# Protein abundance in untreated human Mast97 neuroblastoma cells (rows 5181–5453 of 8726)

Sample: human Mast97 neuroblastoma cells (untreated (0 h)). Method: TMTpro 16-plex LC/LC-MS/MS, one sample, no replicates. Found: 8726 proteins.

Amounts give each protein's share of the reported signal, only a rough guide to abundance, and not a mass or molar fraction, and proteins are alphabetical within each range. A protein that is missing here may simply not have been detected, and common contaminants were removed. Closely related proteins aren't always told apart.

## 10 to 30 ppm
  A6NM71 PRA1 family protein
  ABCB8
  ACAD11
  ADGRL2
  ADO_64564744_295aa
  AK6
  AMPH
  ANKRD35
  ANKRD40
  APPBP2
  APPL2
  ARFGAP3
  ARHGAP10
  ARHGEF17
  ARHGEF18
  ARL6IP6
  ASDURF
  ASRGL1
  ATG2B
  B3KMD7 cDNA FLJ10753 fis, clone NT2RP3004539, highly similar to Pentatricopeptide repeat protein 1
  B4DXN7 Receptor protein serine/threonine kinase
  B7Z7U9 cDNA FLJ50917, highly similar to Propionyl-CoA carboxylase beta chain, mitochondrial
  BAZ2B
  BCL11B
  BCL2L13
  BIVM-ERCC5
  BLTP2
  BPHL
  BRF2
  BRPF3
  C1orf21
  C5orf22
  C7orf25
  CBLL1
  CCDC12
  CCDC186
  CCDC43
  CCDC90B
  CD276
  CDC7
  CDR2
  CELF4
  CEP135
  CEP43
  CEP85
  CEP97
  CFAP36
  CGRRF1
  CHCHD2P9
  CHGB
  CHKB
  CHRM3
  CKS1B
  CLK2
  CNOT8
  CNTNAP1
  COL6A1
  CRYBG3
  CYP20A1
  DBF4
  DCP2
  DCTN6
  DGLUCY
  DKFZp566H033
  DLG5
  DMAC2
  DNAJC6
  E2F3
  E4F1
  ECSIT
  EFHD2
  EFNB3
  ELP4
  ELP6
  ENDOD1
  ENGASE
  EPHB1
  ERCC5
  FAM171A1
  FBXL20
  FBXO3
  FBXO38
  FHOD1
  FLRT2
  FUT8
  GALK1
  GALNT13
  GEMIN2
  GET1
  GFUS
  GMEB1
  GOPC
  GORASP2
  GTF2IRD1
  HEMK2
  HOMER3
  IGFBP2
  IGSF9
  IP6K2
  KATNA1
  KCTD1
  KCTD5
  KDM4A
  KDM4B
  KDM6A
  KIAA0586
  KIF13A
  KIF16B
  KIF27
  KMT2C
  KRIT1
  LAMB2
  LARP4
  LCORL
  LIMK2
  LIN54
  LOC729862
  LPIN2
  LPP
  LRRC20
  LRRC45
  LRRC4B
  LYN
  MACO1
  MED6
  METTL15
  METTL17
  MEX3C
  MIB1
  MPG
  MPP3
  MSI1
  NAV2
  NBDY
  NCK1
  NCOA4
  NELFA
  NFIC
  NFKB2
  NGDN
  NKIRAS1
  NKIRAS2
  NRF1
  NUDT19
  NUDT4
  NUSAP1
  ODR4
  OFD1
  OSBPL10
  OTUD4
  PAPOLG
  PCMTD2
  PDLIM1
  PEAK1
  PEX1
  PEX11B
  PHKA2
  PHKB
  PJA1
  PLCXD3
  PLEKHG4B
  PLGRKT
  PLXNB1
  POLQ
  POLR1D
  PPIP5K1
  PPP1R14A
  PRAME
  PRDM10
  PRKCD
  PSTPIP2
  PTDSS2
  PTPDC1
  Q6ZND3 cDNA FLJ16197 fis, clone CTONG1000113, highly similar to ZINC FINGER PROTEIN 184
  Q6ZP45 High mobility group AT-hook protein 1
  QTRT2
  RAB23
  RAP2C
  RAPGEF2
  RC3H2
  RDH13
  RFT1
  RIMS1
  RING1
  RNF145
  RNF168
  RRAGC
  RRAGD
  SCLT1
  SELENOK
  SEMA3A
  SERINC1
  SERPINF1
  SIK3
  SLC10A4
  SLC12A6
  SLC38A1
  SMCR8
  SMPD3
  SMURF2
  SMYD5
  SNCB
  SNRPD1
  SNX32
  SORCS3
  SPAG5
  SPC25
  SPG7
  SPR
  SSU72
  STIM1
  STX6
  SUPT7L
  SV2C
  TADA1
  TAF3
  TAF6L
  TBC1D16
  TECPR2
  TENT4B
  TMED5
  TMED9
  TMEM131
  TMEM168
  TNRC18
  TOE1
  TOM1L2
  TONSL
  TOR1A
  TPP1
  TRAF5
  TRAPPC9
  TSPYL1
  TTC12
  TTC33
  TTC39C
  TTL
  UBE2G1
  UBE2Z
  UFM1
  UGGT2
  UNC119
  UROD
  USP42
  USP6NL
  VASH1
  VCAN
  VIP
  VPS35L
  WASF3
  WASL
  WDR91
  WDSUB1
  WDTC1
  WIPF1
  WWP1
  ZBED5
  ZBTB11
  ZC3H8
  ZFHX4
  ZFP91
  ZFYVE1
  ZFYVE26
  ZHX2
  ZMIZ1
  ZMIZ2
  ZNF189
  ZNF431
  ZNF516
  ZNF555
  ZNF623
  ZNF644
  ZWINT